Title: WD repeat-containing protein 47 (WDR47), Homo sapiens (entries 1 to 158 of 316)

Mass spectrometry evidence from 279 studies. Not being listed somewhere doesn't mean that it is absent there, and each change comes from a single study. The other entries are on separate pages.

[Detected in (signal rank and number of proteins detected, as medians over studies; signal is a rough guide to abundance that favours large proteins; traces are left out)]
- SU.86.86 cells | #500 of 7900 (1 study)
- temporal cortex | #470 of 4800 (2 studies, 120 to 820)
- premotor cortex | #470 of 3700 (1 study)
- hippocampal graft (Homo sapiens with Mus musculus) | #680 of 7600 (1 study)
- CA1 region of hippocampus | #650 of 5300 (1 study)
- perirhinal cortex | #770 of 4900 (1 study)
- entorhinal cortex | #770 of 4800 (1 study)
- iPSC-derived neural cells | #1100 of 8300 (1 study)
- cortical organoids | #860 of 4900 (3 studies, 530 to 1300)
- frontal cortex | #780 of 3700 (3 studies, 740 to 3300)
- head and neck squamous cell carcinoma tumor | #1300 of 9200 (1 study)
- prefrontal cortex | #960 of 5000 (2 studies, 920 to 1000)
- parietal cortex | #850 of 3700 (1 study)
- hippocampus | #930 of 4100 (4 studies, 700 to 1200)
- D283 Med cells | #1500 of 9600 (1 study)
- COR-L24 cells | #1400 of 8500 (1 study)
- induced neurons | #1200 of 5900 (5 studies, 640 to 1600)
- occipital cortex | #990 of 3800 (1 study)
- pluripotent stem cell-derived neurons | #1000 of 4100 (1 study)
- iPSC-derived neurons | #1400 of 6800 (4 studies, 750 to 1700)
- iPSC-derived neuronal cells | #1500 of 7600 (1 study)
- dentate gyrus | #1200 of 4900 (1 study)
- cerebral cortex | #1300 of 5500 (5 studies, 890 to 2400)
- temporal lobe | #1300 of 3800 (1 study)
- KYSE-270 cells | #2000 of 8300 (1 study)
- midbrain organoids | #1400 of 4400 (2 studies, 620 to 2300)
- brain | #1600 of 4700 (5 studies, 1100 to 3700)
- cortical plate | #1200 of 2600 (1 study)
- amygdala | #960 of 1700 (1 study)
- kidney | #1900 of 6400 (1 study)
- testis | #1800 of 5700 (1 study)
- neurons | #1800 of 5800 (1 study)
- cerebellum | #1500 of 3700 (5 studies, 1400 to 2000)
- iPSC-derived dopaminergic neurons | #2200 of 8800 (1 study)
- double-positive cells | #1900 of 5800 (1 study)
- middle temporal gyrus | #1400 of 3200 (1 study)
- cortical neurons | #1200 of 2200 (1 study)
- HaCaT cells (Homo sapiens with Human alphaherpesvirus 1) | #1900 of 5800 (1 study)
- olfactory bulb | #1400 of 3000 (2 studies, 1300 to 1600)
- sensorimotor cortex | #1500 of 3200 (1 study)
- SK-N-BE(2) cells (Homo sapiens with Human alphaherpesvirus 3) | #2000 of 5600 (1 study)
- iPSC-derived cortical neurons | #2000 of 5500 (2 studies, 1100 to 2800)
- fibroblasts (Homo sapiens with Murine respirovirus) | #2300 of 7300 (1 study)
- iPSC-derived astrocytes (Homo sapiens with JC polyomavirus) | #2400 of 7600 (1 study)
- THP-1 macrophages (Homo sapiens with Vaccinia virus) | #2400 of 7200 (1 study)
- substantia nigra | #2000 of 5000 (2 studies)
- white matter | #1700 of 3600 (3 studies, 1200 to 2300)
- iPSC-derived midbrain dopaminergic neurons | #2400 of 6800 (2 studies, 1700 to 3000)
- medulloblastoma tumor | #2600 of 8300 (1 study)
- fibroblasts (Homo sapiens with human cytomegalovirus) | #2400 of 6600 (1 study)
- dorsolateral prefrontal cortex | #1600 of 2800 (1 study)
- medulloblastoma | #2600 of 7700 (2 studies, 2600 to 2700)
- umbilical vein endothelial cells | #2400 of 6500 (1 study)
- fibroblasts | #2500 of 7000 (2 studies, 2300 to 2800)
- ARPE-19 cells | #2800 of 8300 (1 study)
- SCaBER cells | #2300 of 5400 (1 study)
- cerebral organoids | #2600 of 6500 (6 studies, 1400 to 4300)
- NB1 cells | #3000 of 8300 (2 studies, 2400 to 3600)
- kidney tubular epithelial cells | #3200 of 9200 (1 study)
- OVCAR-8 cells | #2700 of 6300 (2 studies, 2500 to 2800)
- bronchial epithelial cells (Homo sapiens with Severe acute respiratory syndrome coronavirus 2) | #2500 of 5400 (1 study)
- thoracic aorta | #2800 of 6800 (1 study)
- motor cortex | #1900 of 3000 (1 study)
- bronchial epithelial cells | #2500 of 5500 (1 study)
- neuroblastoma cells | #2200 of 3800 (1 study)
- bronchial epithelial cells (Homo sapiens with Severe acute respiratory syndrome-related coronavirus) | #2600 of 5400 (1 study)
- medulla oblongata | #1900 of 2900 (1 study)
- 1321N1 cells | #3700 of 11000 (1 study)
- BT-20 cells | #3300 of 8100 (1 study)
- LM3 cells | #2600 of 5300 (1 study)
- SK-MEL-28 cells | #3800 of 11000 (1 study)
- cultured adipocytes | #2800 of 6000 (1 study)
- organotypic epidermis | #3000 of 6700 (1 study)
- TIG-3 cells | #3000 of 6700 (1 study)
- bronchoalveolar lavage fluid | #2500 of 4600 (1 study)
- Hs 578T cells | #2800 of 5500 (1 study)
- Mast97 cells | #3500 of 8700 (1 study)
- MAST109 cells | #3500 of 8700 (1 study)
- MRC-5 cells | #2900 of 5900 (1 study)
- glioma stem cells | #2800 of 5300 (2 studies, 2500 to 3000)
- neural progenitor cells | #3100 of 6700 (2 studies, 3000 to 3200)
- HMy2.C1R cells | #3300 of 7700 (1 study)
- fibroblasts (Homo sapiens with Human betaherpesvirus 5) | #3200 of 6900 (1 study)
- MRC-5 cells (Homo sapiens with Simian adenovirus Y25 with Severe acute respiratory syndrome coronavirus 2) | #2900 of 5900 (1 study)
- HFFF-TERT fibroblasts (Homo sapiens with Vaccinia virus) | #3200 of 6900 (2 studies, 2800 to 3600)
- telencephalic organoids | #3000 of 5900 (1 study)
- HFFF-TERT fibroblasts | #3200 of 6900 (2 studies, 2800 to 3600)
- A431 cells | #3400 of 7900 (1 study)
- KCNR cells | #3600 of 8700 (1 study)
- HFFF-TERT fibroblasts (Homo sapiens with human cytomegalovirus) | #3400 of 7300 (1 study)
- THP-1 cells | #3000 of 5100 (2 studies, 2900 to 3000)
- TT cells | #3700 of 8100 (1 study)
- HFFF-TERT fibroblasts (Homo sapiens with Human betaherpesvirus 5) | #3500 of 7000 (2 studies, 3300 to 3600)
- SK-BR-3 cells | #3100 of 5600 (1 study)
- T47D cells | #3200 of 5600 (1 study)
- iPSC-derived retinal pigment epithelium | #3700 of 7600 (1 study)
- skin fibroblasts | #3600 of 7300 (2 studies, 3200 to 4100)
- brainstem | #2700 of 4000 (1 study)
- BT-549 cells | #3700 of 7500 (1 study)
- SH-SY5Y cells | #4000 of 8400 (9 studies, middle half 3200 to 4600)
- SK-N-BE(2) cells | #3500 of 6600 (2 studies, 2200 to 4800)
- K029A cells | #3400 of 6300 (1 study)
- JJN-3 cells | #4000 of 8400 (1 study)
- LNCaP cells | #4100 of 8800 (1 study)
- gingival fibroblasts (Homo sapiens with Human alphaherpesvirus 1) | #3100 of 5200 (1 study)
- cholangiocytes | #3800 of 7500 (1 study)
- MD55A3 cells | #3900 of 7700 (1 study)
- skin organoid epidermis | #3800 of 7100 (1 study)
- skin | #3000 of 4500 (2 studies, 2500 to 3500)
- PC-3 cells | #3900 of 7500 (3 studies, 3400 to 4600)
- HaCaT cells | #4200 of 8400 (3 studies, 2000 to 4400)
- SCC13 cells | #3000 of 4400 (1 study)
- NCI-H660 cells | #4500 of 9500 (1 study)
- Jurkat cells | #4000 of 7500 (5 studies, 2600 to 5900)
- ovarian clear cell carcinoma cells | #3600 of 6100 (1 study)
- NCI-H2030 cells | #4100 of 7900 (1 study)
- mesenchymal stem cells | #4100 of 7500 (1 study)
- LM2 cells | #4000 of 7400 (1 study)
- GAMG cells | #4000 of 7000 (2 studies, 3800 to 4200)
- Ewing sarcoma xenograft tumors (Homo sapiens with Mus musculus) | #3500 of 5600 (1 study)
- NALM-6 cells | #4300 of 8100 (1 study)
- NCI-H929 cells | #4400 of 8500 (1 study)
- soleus muscle | #3600 of 5800 (1 study)
- SaOS-2 cells | #4000 of 7000 (1 study)
- HEK293T cells | #4500 of 8500 (5 studies, 4200 to 5900)
- HUVEC | #4300 of 7900 (2 studies, 4100 to 4500)
- lymphoma cell lines | #4600 of 9100 (1 study)
- BJ-5ta cells | #3900 of 6400 (1 study)
- MDA-MB-468 cells | #4400 of 8200 (2 studies, 3700 to 5200)
- HFFF2 cells (Homo sapiens with Human betaherpesvirus 5) | #4100 of 6800 (1 study)
- placenta barrier model | #4100 of 7000 (1 study)
- GSC456 glioblastoma stem cells | #4100 of 7000 (1 study)
- A375 cells | #4400 of 8000 (3 studies, 4200 to 5500)
- hTERT RPE-1 cells | #4400 of 7800 (2 studies, 4100 to 4600)
- MCF7 cells | #4400 of 7900 (8 studies, middle half 3900 to 5000)
- K562 cells | #4400 of 7700 (5 studies, 3600 to 5200)
- dermal microvascular endothelial cells | #4200 of 6700 (2 studies, 3600 to 4700)
- esophagus | #3900 of 6000 (1 study)
- RS4;11 cells | #3900 of 5800 (1 study)
- SEM cells | #4600 of 8100 (1 study)
- HEK293 cells | #4600 of 8200 (13 studies, middle half 3900 to 5500)
- urothelial cells | #4400 of 7500 (1 study)
- Ewing sarcoma cells | #4400 of 7300 (1 study)
- NCI-H1975 cells | #4600 of 7900 (1 study)
- lung | #5100 of 9800 (2 studies, 4700 to 5500)
- induced pluripotent stem cells | #4600 of 8100 (3 studies, 2200 to 6200)
- synovial membrane | #4300 of 7000 (1 study)
- germinal vesicle oocytes | #4100 of 6000 (1 study)
- HCT116 cells | #4600 of 7800 (4 studies, 2700 to 5000)
- SUM159PT cells | #4200 of 6400 (1 study)
- MelJuSo cells | #4300 of 6700 (1 study)
- urothelial cells (Homo sapiens with BK polyomavirus) | #4600 of 7500 (1 study)
- MIA PaCa-2 cells | #4400 of 7000 (1 study)
- embryonic stem cells | #5100 of 9200 (2 studies, 4400 to 5800)
- BLM cells | #4700 of 7700 (1 study)
- cultured breast cell line | #4400 of 6900 (1 study)
- MFM223 and MDA-MB-231 cells | #4500 of 6900 (1 study)
- SK-MEL-147 cells | #4800 of 8000 (1 study)